# Protein content of uninfected Nicotiana benthamiana leaves expressing NbAra6-GFP (rows 1–251 of 4522)

Nicotiana benthamiana leaves were agroinfiltrated to transiently express the Rab5-type endosome marker NbAra6 fused to GFP, together with the silencing suppressor p19, and were left uninfected. A total lysate of the leaves, taken before endosome enrichment, was separated by SDS-PAGE and analysed by label-free mass spectrometry. Only N. benthamiana proteins were searched.

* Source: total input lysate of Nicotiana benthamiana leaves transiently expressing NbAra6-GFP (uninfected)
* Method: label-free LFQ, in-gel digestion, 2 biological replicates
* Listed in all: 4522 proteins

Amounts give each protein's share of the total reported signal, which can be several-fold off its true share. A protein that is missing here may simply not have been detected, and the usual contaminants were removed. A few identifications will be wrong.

| Rank | Gene or accession | Protein | Amount (%) |
| --- | --- | --- | --- |
| 1 | NbD021878.1 | ribulose-1,5-bisphosphate carboxylase/oxygenase small chain (Rubisco) (CUA55116.1) | 7.3 |
| 2 | NbE05064989.1 | ribulose-1,5-bisphosphate carboxylase/oxygenase large subunit (plastid) (NP_054507.1) | 5.4 |
| 3 | NbD028157.1 | ribulose-1,5-bisphosphate carboxylase/oxygenase small chain (Rubisco) (CUA55116.1) | 3.6 |
| 4 | NbD053112.1 | photosystem I reaction center subunit N, chloroplastic-like (XP_016492982.1) | 1.9 |
| 5 | NbE05066859.1 | cytochrome b6 (XP_016443822.1) | 1.9 |
| 6 | NbD032306.1 | glyceraldehyde 3-phosphate dehydrogenase-A (BAP91041.1) | 1.7 |
| 7 | NbD017092.1 | chlorophyll a-b binding protein 50, chloroplastic-like (XP_016445667.1) | 1.7 |
| 8 | NbD015649.1 | photosystem II 10 kDa polypeptide, chloroplastic (XP_016498221.1) | 1.6 |
| 9 | NbD044058.1 | carbonic anhydrase, chloroplastic isoform X1 (XP_016443404.1) | 1.4 |
| 10 | NbD018463.1 | chlorophyll a-b binding protein CP26, chloroplastic-like (XP_016499504.1) | 1.3 |
| 11 | NbD023092.1 | Partial, cytochrome b559 subunit alpha-like (XP_016477130.1) | 1.3 |
| 12 | NbD004234.1 | protein CURVATURE THYLAKOID 1A, chloroplastic-like (XP_016488445.1) | 1.2 |
| 13 | NbD035639.1 | chloroplast PsbQ1 precursor (AFH58005.1) | 1.2 |
| 14 | NbD015262.1 | ribulose bisphosphate carboxylase small chain S41, chloroplastic-like (XP_016439980.1) | 1.1 |
| 15 | NbD002725.1 | photosystem I reaction center subunit III, chloroplastic-like (XP_019246175.1) | 1.1 |
| 16 | NbD047275.1 | chlorophyll a-b binding protein CP29.1, chloroplastic-like (XP_016449234.1) | 0.98 |
| 17 | NbE03062147.1 | photosystem I reaction center subunit X PSI-K (AAW83128.1) | 0.97 |
| 18 | NbD015518.1 | chloroplast PsbO1 precursor (AFH57997.1) | 0.95 |
| 19 | NbD025615.1 | photosystem I reaction center subunit V, chloroplastic-like (XP_016472111.1) | 0.91 |
| 20 | NbD032057.1 | photosystem I subunit VII (plastid) (NP_054558.1) | 0.85 |
| 21 | NbD012851.1 | ribulose bisphosphate carboxylase/oxygenase activase 1, chloroplastic isoform X2 (XP_016501446.1) | 0.83 |
| 22 | NbD048983.1 | fructose-bisphosphate aldolase 1, chloroplastic (XP_016505617.1) | 0.78 |
| 23 | NbD012244.1 | chlorophyll a-b binding protein 36, chloroplastic (XP_019247492.1) | 0.66 |
| 24 | NbD028021.1 | photosystem I reaction center subunit IV B, chloroplastic (XP_016496470.1) | 0.66 |
| 25 | NbE03061757.1 | phosphoglycerate kinase (chloroplast) (ADR71054.1) | 0.65 |
| 26 | NbD034350.1 | photosystem I reaction center subunit II, chloroplastic-like (XP_016437083.1) | 0.64 |
| 27 | NbD010926.1 | 2-Cys peroxiredoxin BAS1, chloroplastic-like (XP_019250319.1) | 0.6 |
| 28 | NbD052327.1 | uncharacterized protein LOC107807147 (XP_016486961.1) | 0.58 |
| 29 | NbE44070139.1 | non-specific lipid-transfer protein 1-like (XP_016467671.1) | 0.58 |
| 30 | NbD038163.1 | photosystem I reaction center subunit XI, chloroplastic-like (XP_019237950.1) | 0.58 |
| 31 | NbD029435.1 | photosystem I reaction center subunit VI-1, chloroplastic-like (XP_016460053.1) | 0.55 |
| 32 | NbD032705.1 | chloroplast photosystem II 22 kDa component (ABC59516.1) | 0.52 |
| 33 | NbE03053345.1 | chlorophyll a-b binding protein CP24 10A, chloroplastic-like (XP_016513581.1) | 0.52 |
| 34 | NbE05063141.1 | Partial, uncharacterized protein LOC108943857 (XP_018623879.1) | 0.5 |
| 35 | NbD039485.1 | chloroplast stem-loop binding protein of 41 kDa b, chloroplastic (XP_016458846.1) | 0.48 |
| 36 | NbD029578.1 | ATP synthase CF1 alpha subunit (plastid) (NP_054481.2) | 0.46 |
| 37 | NbE03062179.1 | ATP synthase CF0 B subunit (plastid) (NP_054482.2) | 0.46 |
| 38 | NbD021674.1 | chlorophyll a-b binding protein 13, chloroplastic (XP_016470988.1) | 0.42 |
| 39 | NbD017696.1 | chlorophyll a-b binding protein 8, chloroplastic-like (XP_016498611.1) | 0.42 |
| 40 | NbD010326.1 | chlorophyll a-b binding protein 6A, chloroplastic (XP_019224862.1) | 0.41 |
| 41 | NbD044739.1 | Partial, auxin-binding protein ABP19a-like (XP_009596795.2) | 0.4 |
| 42 | NbD046982.1 | cytochrome f (plastid) (NP_054512.1) | 0.39 |
| 43 | NbD037884.1 | chloroplast PsbP2 precursor (AFH58002.1) | 0.39 |
| 44 | NbD032982.1 | ribulose bisphosphate carboxylase/oxygenase activase 2, chloroplastic (XP_019254757.1) | 0.38 |
| 45 | NbE05066858.1 | photosystem II 47 kDa protein (plastid) (NP_054526.1) | 0.38 |
| 46 | NbD000167.1 | glucan endo-1,3-beta-glucosidase, acidic isoform GI9-like (XP_009780913.1) | 0.36 |
| 47 | NbD013934.1 | chlorophyll a-b binding protein 21, chloroplastic (XP_019260205.1) | 0.35 |
| 48 | NbD019416.1 | ferredoxin--NADP reductase, leaf-type isozyme, chloroplastic (XP_019227525.1) | 0.34 |
| 49 | NbD050123.1 | ATP synthase gamma chain, chloroplastic-like (XP_016470108.1) | 0.32 |
| 50 | NbD007457.1 | glycolate oxidase (ADM26718.1) | 0.29 |
| 51 | NbD022229.1 | ATP synthase epsilon chain, chloroplastic-like (XP_016497714.1) | 0.28 |
| 52 | NbD034492.1 | chloroplast PsbP4 precursor (AFH58004.1) | 0.28 |
| 53 | NbD020273.1 | auxin-binding protein ABP19a-like (XP_016477838.1) | 0.27 |
| 54 | NbD004763.1 | plastocyanin (XP_016470474.1) | 0.27 |
| 55 | NbE03058344.1 | ribulose bisphosphate carboxylase small chain S41, chloroplastic-like (XP_016461746.1) | 0.26 |
| 56 | NbD016339.1 | aminomethyltransferase, mitochondrial (XP_019252116.1) | 0.26 |
| 57 | NbD035063.1 | chloroplast PsbO3 precursor (AFH57999.1) | 0.25 |
| 58 | NbD041320.1 | chlorophyll a-b binding protein 40, chloroplastic-like (XP_009795316.1) | 0.24 |
| 59 | NbD027868.1 | Partial, photosynthetic NDH subunit of lumenal location 5, chloroplastic (XP_019223579.1) | 0.24 |
| 60 | NbD026331.1 | plastocyanin A/A (XP_009776940.1) | 0.24 |
| 61 | NbE03059928.1 | ribulose bisphosphate carboxylase small chain S41, chloroplastic-like (XP_016461746.1) | 0.23 |
| 62 | NbD007329.1 | photosystem II repair protein PSB27-H1, chloroplastic (XP_019236445.1) | 0.23 |
| 63 | NbD002499.1 | chlorophyll a-b binding protein P4, chloroplastic-like (XP_009587071.1) | 0.23 |
| 64 | NbD009904.1 | photosystem I reaction center subunit IV A, chloroplastic (XP_009796778.1) | 0.23 |
| 65 | NbD031106.1 | glyceraldehyde-3-phosphate dehydrogenase, cytosolic (XP_016510865.1) | 0.21 |
| 66 | NbD005444.1 | transketolase, chloroplastic-like (XP_016462297.1) | 0.21 |
| 67 | NbD022568.1 | glyceraldehyde-3-phosphate dehydrogenase B, chloroplastic-like (XP_016441750.1) | 0.21 |
| 68 | NbE03058375.1 | photosystem I subunit O-like (XP_019260195.1) | 0.21 |
| 69 | NbD007801.1 | ATP synthase delta chain, chloroplastic-like (XP_016503956.1) | 0.2 |
| 70 | NbD040717.1 | ribosomal protein S15 (plastid) (NP_054564.1) | 0.2 |
| 71 | NbD050145.1 | catalase isozyme 1 (XP_016463069.1) | 0.2 |
| 72 | NbD030662.1 | ATP synthase subunit b, chloroplastic-like (XP_016481186.1) | 0.2 |
| 73 | NbD017233.1 | sedoheptulose-1,7-bisphosphatase, chloroplastic-like (XP_009776701.1) | 0.19 |
| 74 | NbD002217.1 | peptidyl-prolyl cis-trans isomerase-like (XP_016470413.1) | 0.19 |
| 75 | NbD016551.1 | histone 2b (ABM67703.1) | 0.19 |
| 76 | NbD016346.1 | photosystem I reaction center subunit II, chloroplastic (XP_016464230.1) | 0.19 |
| 77 | NbD048589.1 | phosphoribulokinase, chloroplastic-like (XP_019227615.1) | 0.18 |
| 78 | NbE05067506.1 | ribosomal protein L14 (plastid) (NP_054535.2) | 0.18 |
| 79 | NbD016059.1 | photosystem II protein D1 (plastid) (NP_054477.1) | 0.18 |
| 80 | NbD032580.1 | cysteine synthase, chloroplastic/chromoplastic-like (XP_016498851.1) | 0.18 |
| 81 | NbE44072593.1 | glycine dehydrogenase (decarboxylating), mitochondrial (XP_009620998.1) | 0.18 |
| 82 | NbD027183.1 | UPF0603 protein At1g54780, chloroplastic (XP_019230003.1) | 0.18 |
| 83 | NbD026637.1 | cytochrome b6-f complex iron-sulfur subunit 2, chloroplastic (XP_016485041.1) | 0.17 |
| 84 | NbD024340.1 | malate dehydrogenase (XP_019240563.1) | 0.17 |
| 85 | NbD041181.1 | 2-Cys peroxiredoxin BAS1, chloroplastic (XP_016486796.1) | 0.17 |
| 86 | NbD033628.1 | fructose-bisphosphate aldolase 1, chloroplastic-like (XP_016512409.1) | 0.16 |
| 87 | NbD034912.1 | ATP-dependent Clp protease ATP-binding subunit ClpA homolog CD4B, chloroplastic-like (XP_016476811.1) | 0.16 |
| 88 | NbE05064048.1 | uncharacterized protein LOC108947531 (XP_018631163.1) | 0.16 |
| 89 | NbD017559.1 | glutamine synthetase, chloroplastic (XP_019243456.1) | 0.16 |
| 90 | NbD021174.1 | triosephosphate isomerase, cytosolic isoform X1 (XP_016513736.1) | 0.15 |
| 91 | NbE03057484.1 | uncharacterized protein LOC109233359 (XP_019254756.1) | 0.15 |
| 92 | NbD004126.1 | 50S ribosomal protein L9, chloroplastic-like (XP_016478400.1) | 0.15 |
| 93 | NbD028175.1 | ferredoxin-dependent glutamate synthase, chloroplastic (XP_009794669.1) | 0.15 |
| 94 | NbE44071340.1 | uncharacterized protein LOC109228938 (XP_019249750.1) | 0.14 |
| 95 | NbD005756.1 | ras-related protein RABF1 (XP_016472024.1) | 0.14 |
| 96 | NbE05067751.1 | ribosomal protein S16 (plastid) (NP_054479.1) | 0.14 |
| 97 | NbD023987.1 | chaperonin 60 subunit beta 2, chloroplastic (XP_016490465.1) | 0.14 |
| 98 | NbE05065180.1 | glycine cleavage system H protein, mitochondrial-like (XP_019254852.1) | 0.14 |
| 99 | NbE03060872.1 | fructose-bisphosphate aldolase 1, chloroplastic-like (XP_016446340.1) | 0.14 |
| 100 | NbD035508.1 | actin-7-like (XP_019226201.1) | 0.14 |
| 101 | NbD023250.1 | photosystem I reaction center subunit IV B, chloroplastic (XP_019227379.1) | 0.14 |
| 102 | NbD003856.1 | malate dehydrogenase, mitochondrial (XP_016468597.1) | 0.14 |
| 103 | NbD019554.1 | uncharacterized protein LOC107806279 (XP_016485895.1) | 0.13 |
| 104 | NbE03054144.1 | protein CURVATURE THYLAKOID 1B, chloroplastic (XP_009773141.1) | 0.13 |
| 105 | NbD006757.1 | serine--glyoxylate aminotransferase (XP_016473983.1) | 0.13 |
| 106 | NbD039308.1 | ruBisCO large subunit-binding protein subunit alpha (XP_016509320.1) | 0.13 |
| 107 | NbD027633.1 | elongation factor TuB, chloroplastic (XP_016502071.1) | 0.13 |
| 108 | NbE44070500.1 | protein CURVATURE THYLAKOID 1C, chloroplastic-like (XP_016513742.1) | 0.13 |
| 109 | NbE03056103.1 | elongation factor 1-alpha (XP_016508842.1) | 0.13 |
| 110 | NbD043427.1 | phosphoglycolate phosphatase 1B, chloroplastic-like (XP_019246244.1) | 0.13 |
| 111 | NbD008528.1 | serine hydroxymethyltransferase, mitochondrial-like (XP_016482430.1) | 0.13 |
| 112 | NbE03056644.1 | ADP,ATP carrier protein, mitochondrial (XP_016436941.1) | 0.12 |
| 113 | NbE03056541.1 | ATP synthase subunit beta, mitochondrial-like (XP_016470552.1) | 0.12 |
| 114 | NbD052766.1 | non-specific lipid-transfer protein 1-like isoform X1 (XP_018628565.1) | 0.12 |
| 115 | NbD026320.1 | 50S ribosomal protein L11, chloroplastic (XP_019237701.1) | 0.12 |
| 116 | NbD048421.1 | chlorophyll a-b binding protein 40, chloroplastic-like (XP_009795316.1) | 0.12 |
| 117 | NbD034130.1 | peroxiredoxin Q, chloroplastic-like (XP_016452605.1) | 0.12 |
| 118 | NbD008727.1 | uncharacterized protein LOC109209395 (XP_019228202.1) | 0.12 |
| 119 | NbD027434.1 | malate dehydrogenase, glyoxysomal (XP_019232949.1) | 0.12 |
| 120 | NbE03057400.1 | 5-methyltetrahydropteroyltriglutamate--homocysteine methyltransferase-like (XP_019232886.1) | 0.12 |
| 121 | NbD046126.1 | 10 kDa chaperonin-like (XP_016475980.1) | 0.12 |
| 122 | NbD025351.1 | superoxide dismutase | 0.12 |
| 123 | NbD008318.1 | chlorophyll a-b binding protein 40, chloroplastic-like (XP_009795316.1) | 0.12 |
| 124 | NbE03058615.1 | protochlorophyllide reductase, chloroplastic-like (XP_016474082.1) | 0.12 |
| 125 | NbD043694.1 | Partial, 40S ribosomal protein S14-2-like (XP_016511987.1) | 0.12 |
| 126 | NbD048336.1 | non-specific lipid-transfer protein 2-like (XP_019228910.1) | 0.12 |
| 127 | NbD033942.1 | chlorophyll a-b binding protein, chloroplastic (XP_016515233.1) | 0.11 |
| 128 | NbD016232.1 | uncharacterized protein LOC107771029 (XP_016445843.1) | 0.11 |
| 129 | NbD005271.1 | histone H2A-like (XP_016478327.1) | 0.11 |
| 130 | NbD049573.1 | 50S ribosomal protein L6, chloroplastic-like (XP_016483153.1) | 0.11 |
| 131 | NbD051503.1 | calcium-sensing receptor (BAM66423.1) | 0.11 |
| 132 | NbD026715.1 | 60S acidic ribosomal protein P1-like (XP_016458705.1) | 0.11 |
| 133 | NbD044074.1 | 20 kDa chaperonin, chloroplastic-like (XP_009624344.1) | 0.11 |
| 134 | NbD013798.1 | ubiquitin/s27a 40S ribosomal protein (AAX07419.1) | 0.11 |
| 135 | NbD015466.1 | chloroplast stem-loop binding protein of 41 kDa a, chloroplastic (XP_019225509.1) | 0.11 |
| 136 | NbD024361.1 | chlorophyll a-b binding protein 21, chloroplastic-like (XP_019260207.1) | 0.11 |
| 137 | NbD020434.1 |  | 0.11 |
| 138 | NbD014134.1 | 40S ribosomal protein S27-2-like (XP_016461070.1) | 0.11 |
| 139 | NbD035150.1 | 14-3-3-like protein A (XP_019226625.1) | 0.11 |
| 140 | NbE03061032.1 | psbP-like protein 1, chloroplastic (XP_016463766.1) | 0.11 |
| 141 | NbD051702.1 | Partial, uncharacterized protein LOC104214342 (XP_009762297.1) | 0.1 |
| 142 | NbD015584.1 | acidic endochitinase Q (XP_009788906.1) | 0.1 |
| 143 | NbD029299.1 | 40S ribosomal protein S18-like (XP_019245941.1) | 0.1 |
| 144 | NbD043210.1 | histone H3 (ABS11143.1) | 0.1 |
| 145 | NbD025005.1 | photosystem II stability/assembly factor HCF136, chloroplastic-like (XP_016513850.1) | 0.1 |
| 146 | NbD044567.1 | stromal 70 kDa heat shock-related protein, chloroplastic (XP_009775069.1) | 0.099 |
| 147 | NbD026860.1 | thioredoxin Y1, chloroplastic-like (XP_019223838.1) | 0.099 |
| 148 | NbD028873.1 | 10 kDa chaperonin, mitochondrial-like (XP_019245653.1) | 0.099 |
| 149 | NbE03061776.1 | mitochondrial outer membrane protein porin of 34 kDa (XP_019263437.1) | 0.098 |
| 150 | NbD031353.1 | ATP synthase F1 subunit 1 (mitochondrion) (YP_173459.1) | 0.097 |
| 151 | NbD009589.1 | 40S ribosomal protein S3a-like (XP_019264040.1) | 0.097 |
| 152 | NbD043770.1 | 60S ribosomal protein L23 (XP_019248285.1) | 0.096 |
| 153 | NbD045303.1 | 30S ribosomal protein S13, chloroplastic-like (XP_016493236.1) | 0.096 |
| 154 | NbD027699.1 | 30S ribosomal protein S9, chloroplastic (XP_019245026.1) | 0.094 |
| 155 | NbD002609.1 | annexin D1-like (XP_019266422.1) | 0.093 |
| 156 | NbD002190.1 | 60S ribosomal protein L28-1-like (XP_016507293.1) | 0.092 |
| 157 | NbD043851.1 | macrophage migration inhibitory factor homolog (XP_016438614.1) | 0.092 |
| 158 | NbD021042.1 | haloacid dehalogenase-like hydrolase domain-containing protein At3g48420 (XP_016468896.1) | 0.091 |
| 159 | NbD050241.1 | chloroplast PsbP1 precursor (AFH58001.1) | 0.091 |
| 160 | NbE03054171.1 | 50S ribosomal protein L12, chloroplastic-like (XP_019253506.1) | 0.091 |
| 161 | NbD019421.1 | 50S ribosomal protein L5, chloroplastic (XP_016434689.1) | 0.09 |
| 162 | NbE05068848.1 | Partial, photosystem I P700 chlorophyll a apoprotein A2 (plastid) (NP_054496.1) | 0.09 |
| 163 | NbD009629.1 | 60S ribosomal protein L12-like (XP_019262388.1) | 0.09 |
| 164 | NbD035160.1 | photosystem I reaction center subunit XI, chloroplastic-like (XP_019237950.1) | 0.089 |
| 165 | NbE05067507.1 | ribosomal protein L16 (plastid) (NP_054536.1) | 0.088 |
| 166 | NbD023936.1 | uncharacterized protein LOC104232799 (XP_009784386.1) | 0.088 |
| 167 | NbD046153.1 | thioredoxin H-type 1-like (XP_016468113.1) | 0.088 |
| 168 | NbD012148.1 | probable ribose-5-phosphate isomerase 3, chloroplastic (XP_016458157.1) | 0.088 |
| 169 | NbE03062052.1 | reactive Intermediate Deaminase A, chloroplastic (XP_019251774.1) | 0.087 |
| 170 | NbD000971.1 | 60S ribosomal protein L9-1 (XP_019235076.1) | 0.087 |
| 171 | NbD011495.1 | 30S ribosomal protein S5, chloroplastic (XP_019232478.1) | 0.086 |
| 172 | NbD046317.1 | S-adenosylhomocysteine hydrolase (BAR72292.1) | 0.086 |
| 173 | NbD023182.1 | 50S ribosomal protein L1, chloroplastic (XP_009625859.1) | 0.085 |
| 174 | NbD023844.1 | Partial, ribosomal protein S19 (plastid) (NP_054539.1) | 0.085 |
| 175 | NbD001268.1 | 40S ribosomal protein S16-like (XP_019230859.1) | 0.084 |
| 176 | NbD039872.1 | ATP synthase subunit b, chloroplastic-like (XP_016481186.1) | 0.084 |
| 177 | NbD007461.1 | probable glutathione S-transferase (XP_016495160.1) | 0.084 |
| 178 | NbE05064459.1 | nucleoside diphosphate kinase 1-like (XP_016446591.1) | 0.084 |
| 179 | NbD045848.1 | fructose-1,6-bisphosphatase, chloroplastic-like (XP_019242936.1) | 0.084 |
| 180 | NbD027423.1 | basic form of pathogenesis-related protein 1-like (XP_016477123.1) | 0.083 |
| 181 | NbD036237.1 | 50S ribosomal protein L10, chloroplastic-like (XP_016436266.1) | 0.083 |
| 182 | NbE05063872.1 | ribosomal protein S18 (plastid) (NP_054523.1) | 0.083 |
| 183 | NbD050817.1 | 40S ribosomal protein S15a-1 (XP_019247607.1) | 0.083 |
| 184 | NbD037868.1 | 40S ribosomal protein SA-like (XP_019230676.1) | 0.082 |
| 185 | NbD025509.1 | peroxiredoxin 2B (AGN92481.1) | 0.082 |
| 186 | NbE03054565.1 | 20 kDa chaperonin, chloroplastic-like (XP_016514519.1) | 0.081 |
| 187 | NbD051686.1 | 40S ribosomal protein S28 (XP_019254391.1) | 0.081 |
| 188 | NbD049173.1 | 40S ribosomal protein S5-like (XP_019239300.1) | 0.081 |
| 189 | NbD003922.1 | Partial, uncharacterized protein LOC104084708 (XP_018622361.1) | 0.081 |
| 190 | NbD018501.1 | phosphoglycerate kinase, chloroplastic (XP_019255499.1) | 0.081 |
| 191 | NbE03056217.1 | ribulose bisphosphate carboxylase/oxygenase activase 2, chloroplastic (XP_019254757.1) | 0.081 |
| 192 | NbD005115.1 | Partial, uncharacterized protein LOC108943857 (XP_018623879.1) | 0.08 |
| 193 | NbD013853.1 | elongation factor 2 (XP_019254161.1) | 0.079 |
| 194 | NbD037141.1 | L-ascorbate peroxidase 2, cytosolic-like (XP_016433193.1) | 0.079 |
| 195 | NbD025791.1 | carbonic anhydrase, chloroplastic-like (XP_019266830.1) | 0.079 |
| 196 | NbD040181.1 | 14 kDa proline-rich protein DC2.15-like (XP_016458079.1) | 0.079 |
| 197 | NbD014799.1 | glucan endo-1,3-beta-glucosidase, basic vacuolar (XP_019231691.1) | 0.079 |
| 198 | NbD000808.1 | ribulose-phosphate 3-epimerase, chloroplastic (XP_019243047.1) | 0.079 |
| 199 | NbD050753.1 | 40S ribosomal protein S20-2-like (XP_019232040.1) | 0.079 |
| 200 | NbD024359.1 | chlorophyll a-b binding protein 21, chloroplastic (XP_019260205.1) | 0.078 |
| 201 | NbD032611.1 | glycine-rich RNA-binding protein-like (XP_019252028.1) | 0.078 |
| 202 | NbD027354.1 | 30S ribosomal protein S31, chloroplastic (XP_019228416.1) | 0.078 |
| 203 | NbD032790.1 | 40S ribosomal protein S13 (XP_019248427.1) | 0.077 |
| 204 | NbD028667.1 | triosephosphate isomerase, chloroplastic-like (XP_016486151.1) | 0.075 |
| 205 | NbD050204.1 | nucleoside diphosphate kinase 2, chloroplastic-like (XP_016512429.1) | 0.075 |
| 206 | NbD012722.1 | 60S ribosomal protein L18-2-like (XP_019243667.1) | 0.074 |
| 207 | NbE03058632.1 | glutamate--glyoxylate aminotransferase 2 (XP_016485987.1) | 0.074 |
| 208 | NbD006299.1 | 40S ribosomal protein S3-1-like (XP_016500605.1) | 0.074 |
| 209 | NbE05068343.1 | ribosomal protein S3 (chloroplast) (YP_398903.1) | 0.073 |
| 210 | NbD000817.1 | chlorophyll a-b binding protein P4, chloroplastic (XP_019233274.1) | 0.073 |
| 211 | NbD011866.1 | catalase (ACL27272.1) | 0.073 |
| 212 | NbD019401.1 | ACT domain-containing protein DS12, chloroplastic-like (XP_019243919.1) | 0.073 |
| 213 | NbD052940.1 | acyl-CoA-binding protein (XP_019263690.1) | 0.073 |
| 214 | NbD003598.1 | Partial, 40S ribosomal protein S10-1-like (XP_016456685.1) | 0.071 |
| 215 | NbD041451.1 | malate dehydrogenase 2, mitochondrial (XP_019247032.1) | 0.071 |
| 216 | NbD034601.1 | 50S ribosomal protein L3, chloroplastic (XP_019229525.1) | 0.07 |
| 217 | NbD051894.1 | ADP-ribosylation factor 2 (XP_019236492.1) | 0.069 |
| 218 | NbD022685.1 | 40S ribosomal protein S4-like (XP_016515553.1) | 0.068 |
| 219 | NbD037657.1 | enolase-like (XP_016452041.1) | 0.068 |
| 220 | NbE05068286.1 | 50S ribosomal protein L29, chloroplastic-like (XP_016485277.1) | 0.067 |
| 221 | NbD017850.1 | 60S acidic ribosomal protein P0 (XP_016462825.1) | 0.067 |
| 222 | NbD049038.1 | uncharacterized monothiol glutaredoxin ycf64-like (XP_016472352.1) | 0.067 |
| 223 | NbD008242.1 | mitochondrial dicarboxylate/tricarboxylate transporter DTC-like (XP_009620891.1) | 0.067 |
| 224 | NbE05068555.1 | ribosomal protein S7 (plastid) (NP_054569.1) | 0.066 |
| 225 | NbE03057258.1 | 50S ribosomal protein L31, chloroplastic (XP_019239804.1) | 0.066 |
| 226 | NbD021027.1 | chlorophyll a-b binding protein 37, chloroplastic-like (XP_016453973.1) | 0.066 |
| 227 | NbD009383.1 | 2-methylene-furan-3-one reductase (XP_019224715.1) | 0.066 |
| 228 | NbD003943.1 | heat shock cognate protein 80-like (XP_009763345.1) | 0.065 |
| 229 | NbE05067267.1 | ribosomal protein S4 (plastid) (NP_054500.1) | 0.064 |
| 230 | NbD010159.1 | 60S ribosomal protein L11-1 (XP_019227576.1) | 0.064 |
| 231 | NbD000736.1 | plastocyanin (XP_016470474.1) | 0.064 |
| 232 | NbD049061.1 | 50S ribosomal protein L12, chloroplastic (XP_016453427.1) | 0.064 |
| 233 | NbD035275.1 | uncharacterized protein LOC107823677 (XP_016505855.1) | 0.063 |
| 234 | NbD004351.1 | translationally-controlled tumor protein homolog (XP_016510243.1) | 0.063 |
| 235 | NbE03056905.1 | rhodanese-like domain-containing protein 9, chloroplastic (XP_016498374.1) | 0.063 |
| 236 | NbD052049.1 | V-type proton ATPase catalytic subunit A-like (XP_016489565.1) | 0.063 |
| 237 | NbD025146.1 | phosphoenolpyruvate carboxylase-like (XP_016507808.1) | 0.063 |
| 238 | NbD037307.1 | protein THYLAKOID FORMATION1, chloroplastic (XP_016451871.1) | 0.063 |
| 239 | NbD005697.1 | bifunctional epoxide hydrolase 2-like (XP_016491635.1) | 0.063 |
| 240 | NbE05068808.1 | glyceraldehyde-3-phosphate dehydrogenase B, chloroplastic (XP_009786329.1) | 0.062 |
| 241 | NbD003274.1 | cysteine synthase (XP_019267385.1) | 0.062 |
| 242 | NbD024950.1 | fructose-bisphosphate aldolase cytoplasmic isozyme-like (XP_016442298.1) | 0.062 |
| 243 | NbD027563.1 | thylakoid lumenal 17.4 kDa protein, chloroplastic (XP_009799240.1) | 0.062 |
| 244 | NbD019734.1 | 40S ribosomal protein S2-3-like (XP_019250704.1) | 0.062 |
| 245 | NbD027068.1 | peroxiredoxin-2E-2, chloroplastic-like (XP_019250553.1) | 0.062 |
| 246 | NbD005013.1 | profilin-1-like (XP_016480089.1) | 0.061 |
| 247 | NbD029562.1 | 50S ribosomal protein L13, chloroplastic (XP_009786256.1) | 0.061 |
| 248 | NbD043780.1 | 60S ribosomal protein L14-1-like (XP_019224004.1) | 0.061 |
| 249 | NbD004513.1 | uncharacterized protein LOC104218509 (XP_009767327.1) | 0.061 |
| 250 | NbD033301.1 | 60S ribosomal protein L22-3-like (XP_019240556.1) | 0.061 |
| 251 | NbD003525.1 | 40S ribosomal protein S6 (XP_019234073.1) | 0.06 |

Rubisco small and large subunits lead the list, followed by photosystem I and II subunits, chlorophyll a-b binding proteins and Calvin cycle enzymes such as Rubisco activase, GAPDH-A and phosphoglycerate kinase, as expected for photosynthetic leaf tissue. The leaves carry an agroinfiltrated transgene and p19, so they are not fully untreated.